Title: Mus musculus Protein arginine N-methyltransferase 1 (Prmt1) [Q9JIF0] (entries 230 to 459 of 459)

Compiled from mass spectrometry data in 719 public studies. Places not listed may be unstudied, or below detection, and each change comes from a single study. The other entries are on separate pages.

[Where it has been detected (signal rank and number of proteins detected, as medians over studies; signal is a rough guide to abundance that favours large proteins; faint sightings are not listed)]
• blood myeloid cells [#1600 of 6000 (1 study)]
• pancreas [#1700 of 7000 (3 studies, 940 to 1800)]
• sublingual gland [#1300 of 3900 (1 study)]
• thalamus [#1900 of 8800 (1 study)]
• lung [#1600 of 5800 (17 studies, middle half 840 to 2000)]
• colon epithelium (Mus musculus with Citrobacter rodentium) [#1600 of 6300 (1 study)]
• cornea [#690 of 1100 (1 study)]
• right atrium [#1500 of 5500 (2 studies, 1500 to 1600)]
• prostate [#1200 of 3100 (2 studies, 1100 to 1200)]
• intestinal epithelial cells [#1800 of 7300 (1 study)]
• proximal colon [#1600 of 5900 (1 study)]
• macrophages [#1600 of 5500 (2 studies, 980 to 2100)]
• heart left ventricle [#1400 of 4200 (5 studies, 440 to 2200)]
• hippocampal CA pyramidal cell layer [#1300 of 3800 (1 study)]
• bone marrow inflammatory monocytes [#1700 of 6700 (1 study)]
• Paneth cells (Mus musculus with Salmonella enterica) [#1400 of 4600 (1 study)]
• striatum [#1600 of 5400 (8 studies, middle half 1100 to 1700)]
• cerebrospinal fluid [#1100 of 2800 (1 study)]
• subcutaneous adipose tissue [#1700 of 6200 (2 studies, 1600 to 1800)]
• submandibular gland [#1400 of 3900 (1 study)]
• glomerulus [#1400 of 4100 (4 studies, 1100 to 1900)]
• astrocytes [#1800 of 6800 (2 studies, 860 to 2800)]
• EpH4 cells [#940 of 1800 (1 study)]
• oocytes [#1300 of 3600 (4 studies, 860 to 1900)]
• alveolar macrophages [#1400 of 4000 (1 study)]
• kidney [#1700 of 5700 (21 studies, middle half 1100 to 2300)]
• dorsal root ganglion [#2000 of 7900 (3 studies, 1200 to 2500)]
• Hoxb8-derived macrophages [#1600 of 5100 (2 studies, 1200 to 2000)]
• corpus callosum [#1600 of 5100 (2 studies, 1500 to 1800)]
• TtT/GF cells [#1000 of 2000 (1 study)]
• full-grown oocytes [#1400 of 3800 (2 studies, 890 to 1900)]
• sciatic nerve [#1700 of 5500 (6 studies, 780 to 3300)]
• visceral adipose tissue [#1800 of 6300 (2 studies, 1800 to 1900)]
• hypothalamus [#1700 of 5000 (8 studies, middle half 1300 to 2100)]
• oocytes and preimplantation embryos [#1200 of 2600 (1 study)]
• gastrocnemius muscle [#1400 of 3400 (5 studies, 1100 to 1800)]
• right ventricle [#1700 of 4900 (3 studies, 1700 to 2100)]
• cochlea [#870 of 1300 (1 study)]
• cecum [#1600 of 4200 (1 study)]
• gonadal white adipocytes [#2100 of 7600 (1 study)]
• Hoxb8-derived neutrophils [#1500 of 3900 (1 study)]
• tendon [#1500 of 3600 (1 study)]
• heart [#1600 of 4300 (22 studies, middle half 1000 to 1800)]
• extensor digitorum longus muscle [#1500 of 3400 (2 studies, 1100 to 1800)]
• colon [#1500 of 3400 (11 studies, middle half 1200 to 1600)]
• cardiomyocytes [#1600 of 3900 (2 studies, 1200 to 2100)]
• flexor digitorum brevis muscle [#1100 of 1700 (1 study)]
• RIL-175 cells [#1200 of 1900 (1 study)]
• motor cortex [#1200 of 2100 (1 study)]
• small intestine epithelium [#1800 of 4200 (2 studies, 1700 to 1900)]
• calvaria [#1900 of 4600 (1 study)]
• dorsal root ganglion macrophages [#1200 of 1900 (1 study)]
• intestine [#2200 of 6000 (4 studies, 570 to 2500)]
• adipose tissue [#2300 of 6500 (1 study)]
• subcutaneous white adipose tissue [#2300 of 6100 (3 studies, 1600 to 2300)]
• epididymal white adipose tissue [#2100 of 5500 (4 studies, 1400 to 3000)]
• bone marrow-derived macrophages (Mus musculus with Mycobacterium avium) [#1300 of 2100 (1 study)]
• muscle-tendon junction [#1700 of 3400 (1 study)]
• triceps brachii muscle [#1300 of 2000 (1 study)]
• forearm bone [#2400 of 6400 (1 study)]
• brain endothelial cells [#2000 of 4300 (5 studies, 940 to 2500)]
• brown adipose tissue [#2100 of 4700 (7 studies, 1800 to 3000)]
• left ventricle [#2100 of 4900 (4 studies, 1700 to 3000)]
• circle of Willis [#2000 of 4000 (1 study)]
• saliva [#1600 of 2700 (1 study)]
• 2-cell embryo [#1500 of 2200 (1 study)]
• superior mesenteric artery [#1600 of 2400 (1 study)]
• heart infarct border zone [#1800 of 2900 (1 study)]
• mast cells [#2700 of 6600 (1 study)]
• pelvis [#2600 of 6100 (1 study)]
• liver [#2600 of 5600 (56 studies, middle half 2000 to 2900)]
• femur [#2800 of 6200 (1 study)]
• aorta [#2400 of 4400 (3 studies, 1900 to 2600)]
• sperm [#2500 of 4600 (2 studies, 1700 to 3200)]
• mixed forebrain culture [#2200 of 3300 (1 study)]
• kidney tubules [#3100 of 6100 (2 studies, 3100 to 3200)]
• late 2-cell embryo [#2900 of 5200 (2 studies, 2400 to 3400)]
• MII oocytes [#3000 of 5200 (2 studies, 2800 to 3100)]
• liver-recruited macrophages [#2900 of 4600 (1 study)]
• gastric epithelial cells [#3000 of 4400 (1 study)]
• hepatocytes [#4300 of 7100 (2 studies, 4100 to 4500)]

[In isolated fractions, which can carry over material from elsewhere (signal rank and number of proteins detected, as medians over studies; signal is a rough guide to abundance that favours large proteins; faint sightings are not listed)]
• early differentiated embryonic stem cells, chromatin [#130 of 4200 (1 study)]
• epiblast stem cells, chromatin [#140 of 4000 (1 study)]
• embryonic stem cells, cytosol [#180 of 3300 (1 study)]
• cortical cultures, culture medium (Mus musculus with Human alphaherpesvirus 1) [#190 of 2600 (1 study)]
• primary neurons, culture medium [#80 of 470 (1 study)]
• SCLC cells, extracellular vesicles [#200 of 2300 (1 study)]
• embryonic stem cells, chromatin [#260 of 3700 (4 studies, 120 to 1100)]
• embryonic fibroblasts, chromatin gradient fraction 4 [#200 of 1900 (1 study)]
• small intestinal epithelial cells, cytosol [#340 of 4900 (1 study)]
• embryonic fibroblasts, membranes [#300 of 3700 (1 study)]
• pancreatic cancer cells, culture medium [#270 of 2800 (1 study)]
• embryonic fibroblasts, chromatin gradient fraction 5 [#120 of 570 (1 study)]
• mesothelial cells, cytosol [#350 of 4200 (1 study)]
• bone marrow, cytoplasm [#460 of 7300 (1 study)]
• neocortex, 80S ribosomes [#260 of 2200 (1 study)]
• pancreas, soluble fraction [#350 of 4000 (1 study)]
• TKE2 cells, extracellular vesicles [#190 of 1200 (1 study)]
• cortical cultures, culture medium [#290 of 2500 (1 study)]
• MC38 cells, culture medium [#260 of 1800 (1 study)]
• stem cells, chromatin [#420 of 4300 (1 study)]
• small intestine, extracellular vesicles [#200 of 900 (1 study)]
• MH-S cells, extracellular vesicles [#450 of 4300 (1 study)]
• MIN6 cells, extracellular vesicles [#220 of 1100 (1 study)]
• primary myoblasts, cytoplasm [#440 of 3800 (1 study)]
• astrocytes, culture medium [#420 of 3400 (1 study)]
• T-cell blasts, exosomes [#420 of 3500 (1 study)]
• C2C12 cells, cytoplasm [#600 of 6900 (1 study)]
• embryonic fibroblasts, cytoplasm [#320 of 2000 (1 study)]
• cortical neurons, membranes [#340 of 1900 (1 study)]
• lung, nuclear extract [#700 of 7400 (1 study)]
• C2C12 cells, nucleus [#640 of 5800 (1 study)]
• MIN6 cells, culture medium [#290 of 1100 (1 study)]
• brain endothelial cells, culture medium [#400 of 2000 (1 study)]
• retina outer nuclear layer, outer nuclear layer [#520 of 3200 (1 study)]
• brain endothelial cells, extracellular vesicles [#650 of 4900 (1 study)]
• E0771 LM2 cells, plasma membrane [#540 of 3300 (1 study)]
• cerebral cortex, cytosol [#890 of 8200 (1 study)]
• neocortex, polysomes [#450 of 2000 (1 study)]
• 8661 pancreatic cancer cells, culture medium [#520 of 2600 (1 study)]
• hepatic stellate cells, cytosol [#570 of 3100 (1 study)]
• hippocampus, cytosol [#920 of 7800 (1 study)]
• embryonic stem cells, nuclear extract [#600 of 3200 (2 studies, 450 to 740)]
• skeletal muscle, cytosol [#420 of 1500 (1 study)]
• small intestinal epithelial cells, membranes [#890 of 6400 (1 study)]
• brain microvessels, microvascular fragments [#1100 of 9100 (1 study)]
• induced regulatory T cells, cell surface [#560 of 2400 (1 study)]
• iKras PDAC cells, OOPS organic phase [#640 of 2800 (1 study)]
• bone marrow neutrophils, neutrophil extracellular traps (Mus musculus with SFTS virus) [#810 of 4200 (1 study)]
• frontal cortex, synaptosomes [#690 of 3000 (1 study)]
• embryonic stem cells, nucleus [#1000 of 5400 (2 studies, 520 to 1500)]
• mesothelial cells, membranes [#1000 of 6000 (1 study)]
• gastrocnemius muscle, soluble fraction [#900 of 4300 (1 study)]
• 9091 pancreatic cancer cells, culture medium [#710 of 2700 (1 study)]
• T-cell blasts, T-cell immunological synaptosomes [#820 of 3300 (1 study)]
• kidney, nuclear extract [#1300 of 7200 (1 study)]
• cortical neuron soma, soma [#1200 of 5800 (1 study)]
• bone marrow neutrophils, neutrophil extracellular traps [#1200 of 4600 (1 study)]
• heart left ventricle, soluble fraction [#1100 of 3800 (1 study)]
• liver, nuclear extract [#1500 of 6500 (1 study)]
• bone marrow, membranes [#1800 of 8500 (1 study)]
• hippocampus, synaptosomes [#1900 of 8100 (1 study)]
• cerebral cortex, synaptosomes [#2000 of 8100 (1 study)]
• gonadal white adipocytes, culture medium [#1900 of 6900 (1 study)]
• striatum, synaptosomes [#2000 of 7800 (1 study)]
• cerebral cortex, synaptoneurosomes [#2200 of 8600 (1 study)]

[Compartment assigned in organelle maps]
• cytosol [RAW264.7 cells]

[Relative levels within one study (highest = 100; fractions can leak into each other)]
• blastocyst 100, morula 43, 8-cell embryo 20, 4-cell embryo 8, down to 1-cell embryo 4
• left atrium 100, right atrium 93, right ventricle 85, left ventricle 14
• brain 100, kidney 72, liver 47
• thymus 100, spleen 59, lung 8, kidney 1
• blastocyst 100, morula 67, 8-cell embryo 47, 4-cell embryo 26, down to late 1-cell embryo 16
• brain 100, kidney 49, liver 46
• small intestine 100, spleen 81, bone marrow 79, skeletal muscle 79, down to liver 23
• paw skin 100, dorsal spinal cord 41, dorsal root ganglion 38, sciatic nerve 25
• fractions of neural stem cells: cytosol 100, whole 57, nucleus 24
• rod photoreceptors 100, cone photoreceptors 76, retina 28
• fractions of 4T1 cells: small extracellular vesicles 100, large extracellular vesicles 68, 2800 g pellet 60, blebbisomes 40, down to motile vesicles 8

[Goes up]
• 8-cell embryo vs 4-cell embryo — mouse oocytes and preimplantation embryos — 1.8x (n=3)
• trametinib plus nintedanib (3 days) vs untreated — secreted proteins in concentrated culture supernatant of mouse 9091 pancreatic cancer cells — 2.1x (n=3)
• trametinib plus nintedanib (7 days) vs untreated — secreted proteins in concentrated culture supernatant of mouse 9091 pancreatic cancer cells — 1.6x (n=3)
• activated vs naive — primary B cells from mouse lymph nodes — 2.3x (n=3)
• LPS and IL-4 (24 h) vs naive — CD19+ B cells sorted from lymph nodes of adult C57BL/6 mice — 1.9x (n=3)
• anti-CD40 (40 h) vs naive — B cells purified from lymph nodes of adult C57BL/6 mice — 1.6x (n=3)
• anti-CD40 + IL-4 (40 h) vs naive — B cells purified from lymph nodes of adult C57BL/6 mice — 1.7x (n=3)
• anti-IgM (40 h) vs naive — B cells purified from lymph nodes of adult C57BL/6 mice — 2.4x (n=3)
• anti-IgM + anti-CD40 (40 h) vs naive — B cells purified from lymph nodes of adult C57BL/6 mice — 2.8x (n=3); this study has 2 more such comparisons
• blastocyst vs full-grown oocyte — blastocysts from C57BL/6J female x PWK/PhJ male mice, cultured in vitro from 8-cell embryos vs full-grown oocytes of C57BL/6J female mice — 7.5x (n=2)
• mTOR inhibitor (5 days) vs normal E4.5 — single pre-implantation mouse embryos — 1.7x (n=4)
• neonatal vs normal-hearing adult — cochleae of male BALB/c mice vs cochleae of adult male BALB/c mice — 1.8x (n=3)
• 2iL to serum/LIF for 3 days vs 2iL — mouse E14Tg2a embryonic stem cells — 1.5x (n=3)
• 48 h vs 0 h — mouse embryonic stem cell-derived gastruloids — 1.6x (n=3)
• Rbm20 R636Q knock-in vs wild type — NP-40 soluble fraction of left ventricles of 14-17 week old mice — 1.4x (n=6)
• unilateral ureteral obstruction vs sham operation — kidney of adult mice — 16x (n=5)
• Apc/Smad4 intestinal cancer cachexia vs wild-type littermates, females — liver of C57BL/6N-background mice — 1.5x (n=2)
• Apc/Smad4 intestinal cancer cachexia vs wild-type littermates, males — liver of C57BL/6N-background mice — 1.3x (n=2)
• CCl4 vs olive oil control — liver of male C57BL/6 mice — 1.4x (n=3)
• liver-specific Lonp1 knockout vs wild type — liver of mice — 2.2x (n=3)
• hepatocyte-specific Atg7 knockout vs control — cytoplasmic fraction of livers from 3-month-old C57BL/6 mice — 2.2x
• hepatocyte Atg7 knockout with p62 S351A vs control — cytoplasmic fraction of livers from 3-month-old C57BL/6 mice — 1.7x
• 4F mini-oocytes (day 21) vs in vivo fully grown oocytes — oocyte-like cells (mini-oocytes) induced in culture from mouse embryonic stem cells vs fully grown oocytes collected from ovaries of mice — 1.7x (n=3)
• 8F mini-oocytes (day 21) vs in vivo fully grown oocytes — oocyte-like cells (mini-oocytes) induced in culture from mouse embryonic stem cells vs fully grown oocytes collected from ovaries of mice — 2.3x (n=3)
• 24 h activation with anti-CD3/CD28 vs resting, young mice — naive CD4+ T cells purified from spleens of mice — 1.8x (n=3)
• old vs young — back skin of mice — 1.5x (n=4)
• activated (CD11a-positive) vs control (CD11a-negative) CD4+ T cells, in P2rx7 knockout mice — flow-sorted splenic CD4+ T cells from Plasmodium chabaudi-infected mice at day 6 of infection — 1.5x (n=3)
• corneal abrasion (18 h) vs basal, in Pax6+/+ mice — tears of adult female mice — 2x (n=5)

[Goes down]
• 4 weeks vs 1 week of age — brain of C57BL/6J mice — 2.5x (n=9)
• type 2 diabetes (DMSO vehicle) vs healthy control — hippocampus of adult mice — 1.6x (n=4)
• day 4 neutrophils vs day 0 progenitors, control cells — neutrophils differentiated from mouse Hoxb8 cells for 4 days vs mouse Hoxb8 cell-derived progenitors, before differentiation — 3.3x (n=3)
• 4 weeks vs 1 week of age — kidney of C57BL/6J mice — 3.3x (n=10)
• postnatal day 30 vs postnatal day 1, wild type — whole lenses of postnatal day 30 C57BL/6J mice vs whole lenses of postnatal day 1 C57BL/6J mice — 1.4x (n=3)
• 4 weeks vs 1 week of age — liver of C57BL/6J mice — 1.6x (n=10)
• day 21 vs day 7 of osteogenic differentiation — matrix vesicles isolated from extracellular matrix of MC3T3-E1 mouse osteoblast cultures — 1.6x (n=3)
• postnatal day 5 vs day 2 — oocytes isolated from mouse ovaries — 2.1x (n=6)
• postnatal day 15 vs day 10 — oocytes isolated from mouse ovaries — 1.5x (n=6)
• zygotene vs leptotene spermatocytes — sorted male germ cells from mouse testis — 1.5x (n=3)

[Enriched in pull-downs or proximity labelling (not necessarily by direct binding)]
• FUS pull-down vs control pull-down — affinity pull-downs from cultured mouse cells — 22x (n=4)
• anti-GR pull-down vs IgG pull-down, in wild-type cells — anti-GR ChIP pull-downs from mouse embryonic fibroblasts — 2.2x (n=3)
• Mta3-FLAG pull-down vs untagged control pull-down — anti-FLAG pull-downs from nuclear extracts of mouse E14 embryonic stem cells — quantified only in Mta3 bait (n=3, technical repeats)
• DPPA3-FLAG anti-FLAG pull-down vs control IgG — anti-FLAG pull-downs from formaldehyde-crosslinked doxycycline-inducible Dppa3-FLAG mouse embryonic stem cells — 3x (n=3)
• Morc3-3xFLAG pull-down vs untagged control pull-down — anti-FLAG pull-downs from crosslinked chromatin of mouse embryonic stem cells — quantified only in Morc3-FLAG (n=3)
• anti-RNAPII pull-down vs IgG control, DMSO-treated cells — immunoprecipitates from mouse DPY30-mAID embryonic stem cells — 3.1x (n=3)
• anti-RNAPII pull-down vs IgG control, auxin-treated cells (8 h) — immunoprecipitates from mouse DPY30-mAID embryonic stem cells — 3x (n=3)
• anti-ESRRB IP vs control antibody IP, asynchronous cells — control-antibody and anti-ESRRB chromatin immunoprecipitates from crosslinked mouse E14 embryonic stem cells — 5.8x (n=3)
• biotin-MBD2a pull-down vs control pull-down — streptavidin pull-downs from nuclear extracts of mouse embryonic stem cells — 7.2x (n=3)
• BMAL1 pull-down vs IgG control, with benzonase — benzonase-treated chromatin immunoprecipitates from formaldehyde-crosslinked liver of C57BL/6N mice — 2.9x (n=4)
• gamma1-COP-ultraID pull-down vs Ago2-ultraID pull-down, mock-treated — streptavidin pull-downs from mouse P19 cells expressing gamma1-COP-ultraID vs streptavidin pull-downs from mouse P19 cells expressing ultraID-Ago2 — quantified only in gamma1-COP mock (n=3)
• 5' triphosphate dsRNA vs 5' hydroxyl dsRNA — nucleic acid affinity pull-downs from lysates of mouse RAW 264.7 macrophages — 2.1x (n=4)

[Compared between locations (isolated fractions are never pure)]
• MoVes vs small EVs — extracellular vesicles from mouse 4T1 breast cancer cells — 11x lower (n=3)
• MoVes vs large EVs — extracellular vesicles from mouse 4T1 breast cancer cells — 9.2x lower (n=3)
• pericentric heterochromatin vs whole nuclei, brain — Mus musculus brain — quantified only in brain nuclei (n=3)
• brain capillary fraction vs whole brain lysate — Mus musculus — 3x lower (n=4)
• isolated brain endothelial cells vs full brain tissue — Mus musculus — 1.6x lower (n=4)
• GFP-positive interneurons vs GFP-negative cells, both from sham mice — Mus musculus — 2.1x higher (n=6)
• dentate gyrus granule cells vs CA pyramidal cells — Mus musculus — 1.7x higher (n=2)
• villi vs crypts, both pair-fed — Mus musculus — 1.6x lower (n=7)
• kidney vs brain — Mus musculus — 2.1x lower (n=2)
• left atrium vs left ventricle — heart tissue of mice — 6.4x higher (n=3)
• Lgr5-high cells vs Lgr5-low cells — Mus musculus — 1.6x higher (n=12)
• liver vs brain — Mus musculus — 2.1x lower (n=2)
• liver vs brain — Mus musculus — 2.2x lower (n=2)
• lung vs kidney — Mus musculus — 16x higher (n=3)
• lung vs liver, ZT7 — Mus musculus nuclear extract — 1.8x higher (n=3)
• nucleus vs whole cell input — mouse neural stem cells — 2.3x lower (n=4)
• nucleus vs cytosol — mouse neural stem cells — 4.2x lower (n=4)
• outer nuclear layer vs photoreceptor segments, in control mice — Mus musculus — 3x higher (n=6)
• TIS vs parental cell lysate — Mus musculus T-cell blasts — 3x lower (n=3)
• exosomes vs parental cell lysate — Mus musculus T-cell blasts — 5.6x lower (n=3)
• TIS vs parental cell lysate — Mus musculus T-cell blasts — 7x lower (n=3)

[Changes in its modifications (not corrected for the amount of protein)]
• Y309 phosphotyrosine (Q9JIF0): Fgfr2 lacking exon 18 vs full-length Fgfr2 — mouse NMuMG mammary epithelial cells stably expressing the indicated construct — 1.9x higher (n=3)